complement component 4 (c4), Danio rerio

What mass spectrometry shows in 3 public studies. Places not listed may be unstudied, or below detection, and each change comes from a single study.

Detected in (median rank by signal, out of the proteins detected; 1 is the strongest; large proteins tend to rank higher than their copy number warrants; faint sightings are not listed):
- atrium — no. 360 of 5300 (1 study)
- sperm — no. 510 of 4700 (1 study)
- ventricle — no. 540 of 5000 (1 study)
- liver — no. 2900 of 5200 (1 study)